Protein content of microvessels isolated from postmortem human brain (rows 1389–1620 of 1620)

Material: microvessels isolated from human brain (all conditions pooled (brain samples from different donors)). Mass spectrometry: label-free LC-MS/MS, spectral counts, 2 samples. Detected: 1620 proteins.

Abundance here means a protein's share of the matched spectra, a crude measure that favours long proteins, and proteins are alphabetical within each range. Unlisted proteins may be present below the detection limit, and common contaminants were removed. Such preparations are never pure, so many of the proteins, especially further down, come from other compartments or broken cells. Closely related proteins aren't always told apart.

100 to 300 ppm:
symbol	description
ABCD3	ATP-binding cassette sub-family D member 3
ABHD12	Lysophosphatidylserine lipase ABHD12
ABHD16A	Phosphatidylserine lipase ABHD16A
ABI3BP	Target of Nesh-SH3
ACOX1	Peroxisomal acyl-coenzyme A oxidase 1
ACSL1	Long-chain-fatty-acid--CoA ligase 1
ACSL5	Long-chain-fatty-acid--CoA ligase 5
ADSS2	Adenylosuccinate synthetase isozyme 2
AHNAK2	Protein AHNAK2
AIP	AH receptor-interacting protein
ALDH18A1	Delta-1-pyrroline-5-carboxylate synthase
ALDH1A1	Aldehyde dehydrogenase 1A1
ALDH9A1	4-trimethylaminobutyraldehyde dehydrogenase
ANKFY1	Rabankyrin-5
ANKS1A	Ankyrin repeat and SAM domain-containing protein 1A
AP1G1	AP-1 complex subunit gamma-1
ARFIP1	Arfaptin-1
ARPC2	Actin-related protein 2/3 complex subunit 2
ATP6V1E1	V-type proton ATPase subunit E 1
ATP8A1	Phospholipid-transporting ATPase IA
BASP1	Brain acid soluble protein 1
BCAN	Brevican core protein
CAD	Multifunctional protein CAD
CAMK1	Calcium/calmodulin-dependent protein kinase type 1
CAND1	Cullin-associated NEDD8-dissociated protein 1
CAT	Catalase
CCAR1	Cell division cycle and apoptosis regulator protein 1
CCDC47	PAT complex subunit CCDC47
CD44	CD44 antigen
CDIPT	CDP-diacylglycerol--inositol 3-phosphatidyltransferase
CEND1	Cell cycle exit and neuronal differentiation protein 1
CENPE	Centromere-associated protein E
CETN2	Centrin-2
CHD1	Chromodomain-helicase-DNA-binding protein 1
CHID1	Chitinase domain-containing protein 1
CHMP4B	Charged multivesicular body protein 4b
CLDN5	Claudin-5
CNN3	Calponin-3
COG3	Conserved oligomeric Golgi complex subunit 3
COLEC12	Collectin-12
COX6C	Cytochrome c oxidase subunit 6C
CPNE1	Copine-1
CRLF1	Cytokine receptor-like factor 1
CTNNA2	Catenin alpha-2
CTSB	Cathepsin B
CYBB	NADPH oxidase 2
DCAF1	DDB1- and CUL4-associated factor 1
DCLK1	Serine/threonine-protein kinase DCLK1
DECR1	2,4-dienoyl-CoA reductase [(3E)-enoyl-CoA-producing], mitochondrial
DES	Desmin
DGLUCY	D-glutamate cyclase, mitochondrial
DHRS4	Dehydrogenase/reductase SDR family member 4
DHX30	ATP-dependent RNA helicase DHX30
DKK2	Dickkopf-related protein 2
DKK3	Dickkopf-related protein 3
DNAJC8	DnaJ homolog subfamily C member 8
DPY19L1	Protein C-mannosyl-transferase DPY19L1
DPYSL4	Dihydropyrimidinase-related protein 4
ECHDC1	Ethylmalonyl-CoA decarboxylase
EEF1E1	Eukaryotic translation elongation factor 1 epsilon-1
EIF2A	Eukaryotic translation initiation factor 2A
EIF3K	Eukaryotic translation initiation factor 3 subunit K
ELMO1	Engulfment and cell motility protein 1
EMC2	ER membrane protein complex subunit 2
ENO2	Gamma-enolase
ENPP6	Glycerophosphocholine cholinephosphodiesterase ENPP6
ERLEC1	Endoplasmic reticulum lectin 1
ERO1A	ERO1-like protein alpha
ERP29	Endoplasmic reticulum resident protein 29
EXOC1	Exocyst complex component 1
EXOC2	Exocyst complex component 2
EXOC5	Exocyst complex component 5
EXOC8	Exocyst complex component 8
FAM118B	Protein FAM118B
FAM162A	Protein FAM162A
FHL5	Four and a half LIM domains protein 5
FLNC	Filamin-C
FLOT2	Flotillin-2
FMR1	Fragile X messenger ribonucleoprotein 1
FNTA	Protein farnesyltransferase/geranylgeranyltransferase type-1 subunit alpha
FXR1	RNA-binding protein FXR1
G6PD	Glucose-6-phosphate 1-dehydrogenase
GALNT2	Polypeptide N-acetylgalactosaminyltransferase 2
GAR1	H/ACA ribonucleoprotein complex subunit 1
GAS7	Growth arrest-specific protein 7
GCA	Grancalcin
GDA	Guanine deaminase
GDI2	Rab GDP dissociation inhibitor beta
GLRX3	Glutaredoxin-3
GLYR1	Cytokine-like nuclear factor N-PAC
GNAI3	Guanine nucleotide-binding protein G(i) subunit alpha-3
GPAA1	GPI-anchor transamidase component GPAA1
GSTM5	Glutathione S-transferase Mu 5
GSTO1	Glutathione S-transferase omega-1
H2BC26	Histone H2B type 3-B
HAPLN1	Hyaluronan and proteoglycan link protein 1
HM13	Signal peptide peptidase
HNRNPF	Heterogeneous nuclear ribonucleoprotein F
HOMER1	Homer protein homolog 1
HPRT1	Hypoxanthine-guanine phosphoribosyltransferase
HSPA13	Heat shock 70 kDa protein 13
HTATSF1	17S U2 SnRNP complex component HTATSF1
IGFBP3	Insulin-like growth factor-binding protein 3
ILVBL	2-hydroxyacyl-CoA lyase 2
INF2	Inverted formin-2
ITGB2	Integrin beta-2
KIF1A	Kinesin-like protein KIF1A
KIF21A	Kinesin-like protein KIF21A
KNG1	Kininogen-1
KPNA1	Importin subunit alpha-5
KPNA4	Importin subunit alpha-3
LRRC47	Leucine-rich repeat-containing protein 47
LSM8	U6 snRNA-associated Sm-like protein LSm8
LTF	Lactotransferrin
LYZ	Lysozyme C
LZTS1	Leucine zipper putative tumor suppressor 1
MAG	Myelin-associated glycoprotein
MAP4	Microtubule-associated protein 4
MAPK10	Mitogen-activated protein kinase 10
MAPK14	Mitogen-activated protein kinase 14
MAPRE2	Microtubule-associated protein RP/EB family member 2
MEPE	Matrix extracellular phosphoglycoprotein
MNDA	Myeloid cell nuclear differentiation antigen
MPC2	Mitochondrial pyruvate carrier 2
MRI1	Methylthioribose-1-phosphate isomerase
MSH2	DNA mismatch repair protein Msh2
MTMR9	Myotubularin-related protein 9
NANS	N-acetylneuraminate-9-phosphate synthase
NAPB	Beta-soluble NSF attachment protein
NIBAN2	Protein Niban 2
NIPSNAP2	Protein NipSnap homolog 2
NOS3	Nitric oxide synthase 3
NOVA2	RNA-binding protein Nova-2
NPC1	NPC intracellular cholesterol transporter 1
NSUN2	RNA cytosine C(5)-methyltransferase NSUN2
NUP107	Nuclear pore complex protein Nup107
NUP133	Nuclear pore complex protein Nup133
OGDHL	2-oxoglutarate dehydrogenase-like, mitochondrial
OMG	Oligodendrocyte-myelin glycoprotein
OPA1	Dynamin-like GTPase OPA1, mitochondrial
PACSIN1	Protein kinase C and casein kinase substrate in neurons protein 1
PAFAH1B3	Platelet-activating factor acetylhydrolase IB subunit alpha1
PAK1	Serine/threonine-protein kinase PAK 1
PARP14	Protein mono-ADP-ribosyltransferase PARP14
PCIF1	mRNA (2'-O-methyladenosine-N(6)-)-methyltransferase
PDCD4	Programmed cell death protein 4
PDPK1	3-phosphoinositide-dependent protein kinase 1
PDS5A	Sister chromatid cohesion protein PDS5 homolog A
PEX11B	Peroxisomal membrane protein 11B
PFKM	ATP-dependent 6-phosphofructokinase, muscle type
PLD3	5'-3' exonuclease PLD3
PLXNB2	Plexin-B2
POLR2B	DNA-directed RNA polymerase II subunit RPB2
POLR2C	DNA-directed RNA polymerase II subunit RPB3
POSTN	Periostin
PPP2R5B	Serine/threonine-protein phosphatase 2A 56 kDa regulatory subunit beta isoform
PREX1	Phosphatidylinositol 3,4,5-trisphosphate-dependent Rac exchanger 1 protein
PSMA7	Proteasome subunit alpha type-7
PSMC4	26S proteasome regulatory subunit 6B
PSMD12	26S proteasome non-ATPase regulatory subunit 12
PSME1	Proteasome activator complex subunit 1
PTK2	Focal adhesion kinase 1
PTMA	Prothymosin alpha
PTPN23	Tyrosine-protein phosphatase non-receptor type 23
PXN	Paxillin
RAB3C	Ras-related protein Rab-3C
RAD23B	UV excision repair protein RAD23 homolog B
RALYL	RNA-binding Raly-like protein
RAPGEF2	Rap guanine nucleotide exchange factor 2
RCN1	Reticulocalbin-1
RFTN1	Raftlin
RIPOR1	Rho family-interacting cell polarization regulator 1
RPA1	Replication protein A 70 kDa DNA-binding subunit
RPL21	Large ribosomal subunit protein eL21
RPL23	Large ribosomal subunit protein uL14
RPL31	Large ribosomal subunit protein eL31
RPS10	Small ribosomal subunit protein eS10
RPS21	Small ribosomal subunit protein eS21
RPS23	Small ribosomal subunit protein uS12
RPS5	Small ribosomal subunit protein uS7
SAR1A	Small COPII coat GTPase SAR1A
SCRN1	Secernin-1
SIN3A	Paired amphipathic helix protein Sin3a
SIRPA	Tyrosine-protein phosphatase non-receptor type substrate 1
SLC12A6	Solute carrier family 12 member 6
SLC25A13	Electrogenic aspartate/glutamate antiporter SLC25A13, mitochondrial
SLC25A20	Mitochondrial carnitine/acylcarnitine carrier protein
SLC27A4	Long-chain fatty acid transport protein 4
SLC30A1	Proton-coupled zinc antiporter SLC30A1
SLC38A3	Sodium-coupled neutral amino acid transporter 3
SMPD4	Sphingomyelin phosphodiesterase 4
SND1	Staphylococcal nuclease domain-containing protein 1
SNRPA	U1 small nuclear ribonucleoprotein A
SNTA1	Alpha-1-syntrophin
SON	Protein SON
SPTBN2	Spectrin beta chain, non-erythrocytic 2
SPTLC1	Serine palmitoyltransferase 1
SRI	Sorcin
SRP9	Signal recognition particle 9 kDa protein
SRPK2	SRSF protein kinase 2
SRRM2	Serine/arginine repetitive matrix protein 2
STAM2	Signal transducing adapter molecule 2
STAT5A	Signal transducer and activator of transcription 5A
STXBP6	Syntaxin-binding protein 6
SULF2	Extracellular sulfatase Sulf-2
SUPT6H	Transcription elongation factor SPT6
SYN3	Synapsin-3
TGFBI	Transforming growth factor-beta-induced protein ig-h3
TMED5	Transmembrane emp24 domain-containing protein 5
TNC	Tenascin
TNKS1BP1	182 kDa tankyrase-1-binding protein
TOMM70	Mitochondrial import receptor subunit TOM70
TOP2B	DNA topoisomerase 2-beta
TPD52L2	Tumor protein D54
TSG101	Tumor susceptibility gene 101 protein
TSPAN14	Tetraspanin-14
UBE2I	SUMO-conjugating enzyme UBC9
UBE2V1	Ubiquitin-conjugating enzyme E2 variant 1
UBE3C	Ubiquitin-protein ligase E3C
UBTF	Nucleolar transcription factor 1
UCHL5	Ubiquitin carboxyl-terminal hydrolase isozyme L5
USO1	General vesicular transport factor p115
VKORC1L1	Vitamin K epoxide reductase complex subunit 1-like protein 1
VPS26B	Vacuolar protein sorting-associated protein 26B
VPS45	Vacuolar protein sorting-associated protein 45
WDR47	WD repeat-containing protein 47
WDR82	WD repeat-containing protein 82
WNT6	Protein Wnt-6
XRN2	5'-3' exoribonuclease 2
YARS1	Tyrosine--tRNA ligase, cytoplasmic
ZC3H11A	Zinc finger CCCH domain-containing protein 11A
ZMPSTE24	CAAX prenyl protease 1 homolog